Rattus norvegicus Gsto1 (Glutathione S-transferase omega-1)

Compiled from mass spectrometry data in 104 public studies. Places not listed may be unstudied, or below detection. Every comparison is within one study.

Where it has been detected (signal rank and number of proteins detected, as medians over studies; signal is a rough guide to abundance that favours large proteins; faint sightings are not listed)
cerebellar white matter; no. 130 of 4900 (1 study)
INS-1E cells; no. 150 of 6300 (2 studies, 140 to 170)
PC12 cells; no. 160 of 3600 (3 studies, 130 to 180)
INS-1 832/13 cells; no. 160 of 3200 (1 study)
cultured neuronal cells; no. 270 of 6300 (1 study)
cerebellum molecular layer; no. 270 of 5100 (1 study)
kidney; no. 310 of 4000 (6 studies, 200 to 450)
kidney tubules; no. 430 of 5900 (1 study)
frontal cortex; no. 430 of 5800 (2 studies, 200 to 660)
medial amygdala; no. 450 of 4500 (1 study)
nucleus accumbens; no. 560 of 5900 (2 studies, 520 to 600)
liver; no. 430 of 3300 (13 studies, middle half 350 to 450)
brain; no. 420 of 3100 (8 studies, middle half 370 to 460)
muscle; no. 290 of 1400 (1 study)
INS-1 cells; no. 550 of 5000 (1 study)
heart primordium; no. 660 of 7200 (1 study)
NR8383 cells; no. 480 of 3700 (2 studies, 440 to 510)
primitive heart tube; no. 740 of 7100 (1 study)
neocortex; no. 520 of 3300 (1 study)
cerebral cortex; no. 600 of 3900 (1 study)
neurointermediate lobe of pituitary; no. 830 of 7400 (2 studies, 640 to 1000)
submandibular gland; no. 670 of 4700 (1 study)
medial prefrontal cortex; no. 670 of 4500 (1 study)
lateral septum; no. 620 of 3800 (1 study)
trigeminal ganglion; no. 710 of 4800 (1 study)
glomerulus; no. 800 of 6200 (1 study)
ovary; no. 510 of 2400 (1 study)
primary hepatocytes; no. 480 of 2200 (1 study)
hippocampus; no. 700 of 4400 (9 studies, middle half 530 to 870)
cochlea; no. 480 of 2000 (1 study)
colon; no. 470 of 1800 (1 study)
spinal cord; no. 830 of 5500 (4 studies, 410 to 1100)
skeletal muscle; no. 570 of 2600 (2 studies, 540 to 590)
testis; no. 630 of 3000 (4 studies, 570 to 750)
urine; no. 510 of 1900 (1 study)
heart left ventricle; no. 700 of 3300 (5 studies, 210 to 740)
left ventricle; no. 900 of 5400 (1 study)
right ventricle; no. 710 of 3200 (2 studies, 470 to 950)
cardiomyocytes; no. 750 of 3500 (4 studies, 420 to 1100)
bronchoalveolar lavage fluid; no. 430 of 1100 (1 study)
spleen; no. 680 of 2600 (1 study)
heart; no. 620 of 2100 (11 studies, middle half 490 to 810)
tibialis anterior muscle; no. 360 of 640 (1 study)
plantaris muscle; no. 480 of 1100 (1 study)
right atrium; no. 1100 of 5700 (1 study)
visual cortex; no. 630 of 1900 (1 study)
Sertoli cells; no. 960 of 4400 (1 study)
oligodendrocyte precursor cells; no. 870 of 3400 (1 study)
NR8383 macrophages; no. 570 of 1300 (1 study)
astrocytes; no. 960 of 3700 (1 study)
left atrium; no. 1200 of 5600 (1 study)
lung; no. 1100 of 5100 (3 studies, 1000 to 2400)
bone marrow mesenchymal stromal cells; no. 1400 of 7300 (1 study)
spermatocytes; no. 1100 of 4300 (1 study)
cortical neurons; no. 1200 of 4700 (1 study)
RCS cells; no. 1000 of 3400 (1 study)
blood; no. 640 of 1400 (1 study)
spermatids; no. 1200 of 4200 (1 study)
thymus; no. 1300 of 3800 (1 study)
spinal dorsal horn; no. 900 of 1700 (1 study)
cardiac fibroblasts; no. 1200 of 2800 (1 study)
heart ventricle; no. 1300 of 2100 (1 study)
cardiomyocyte-neuron co-culture; no. 1400 of 2500 (1 study)
atrial cardiomyocytes; no. 2200 of 4400 (1 study)
prostate; no. 2000 of 3900 (1 study)
R28 cells; no. 2200 of 4200 (1 study)

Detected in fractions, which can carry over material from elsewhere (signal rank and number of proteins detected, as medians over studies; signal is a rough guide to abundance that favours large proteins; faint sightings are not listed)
INS-1E cells, cytoplasm; no. 57 of 6800 (1 study)
cultured neuronal cells, culture medium; no. 280 of 2900 (1 study)
juxtamedullary renal cortex, depleted of abundant proteins; no. 210 of 1500 (1 study)
outer renal cortex, depleted of abundant proteins; no. 210 of 1500 (1 study)
PC12 cells, culture medium; no. 280 of 1900 (1 study)
NR8383 cells, culture medium; no. 210 of 780 (1 study)
striatum, membranes; no. 510 of 2400 (1 study)
frontal cortex, synaptosomes; no. 940 of 6700 (1 study)
cultured neurons, membranes; no. 620 of 2300 (1 study)
liver, microsomes; no. 1200 of 5400 (1 study)
hippocampus, synaptoneurosomes; no. 990 of 3800 (1 study)

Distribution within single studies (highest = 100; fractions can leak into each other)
liver 100, kidney 87, brain 77, skeletal muscle 49, down to lung 14
kidney 100, testis 34, skeletal muscle 33, lung 17
kidney 100, liver 99, brain 76, testis 46
fractions of INS-1E cells: cytoplasm 100, whole 30, membranes 1, nucleus 1

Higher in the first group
neonatal estradiol benzoate only vs control, at postnatal day 145 — blood plasma of adult Sprague Dawley rats depleted of abundant proteins, collected at postnatal day 145 — 2.1x (n=4)
3 days of differentiation vs undifferentiated myoblasts — membrane-enriched fraction of rat L6 myoblast cell line differentiated into myotubes — 1.4x (n=3)
7-day myotubes vs undifferentiated myoblasts — membrane-enriched fraction of rat L6 myoblast cell line differentiated into myotubes — 2.1x (n=3)

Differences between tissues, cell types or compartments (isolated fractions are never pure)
cytoplasm vs total lysate — Rattus norvegicus INS-1E cells — 2.5x higher (n=3)
membrane fraction vs total lysate — Rattus norvegicus INS-1E cells — 66x lower (n=3)
nucleus vs total lysate — Rattus norvegicus INS-1E cells — 74x lower (n=3)
kidney vs lung — Rattus norvegicus — 6.8x higher (n=8, technical repeats)
tubules vs glomeruli, after ex vivo perifusion — Rattus norvegicus — 3.2x higher (n=3)
left atrium vs left ventricle — heart tissue of rats — 1.8x lower (n=3)
lung vs kidney — Rattus norvegicus — 6.3x lower (n=4)
leg muscle vs kidney — Rattus norvegicus — 2.7x lower (n=4)
testis vs liver, both fresh frozen — Rattus norvegicus — 2x lower (n=4)
testis vs kidney — Rattus norvegicus — 2.8x lower (n=4)
testis vs liver — Rattus norvegicus — 2x lower (n=3)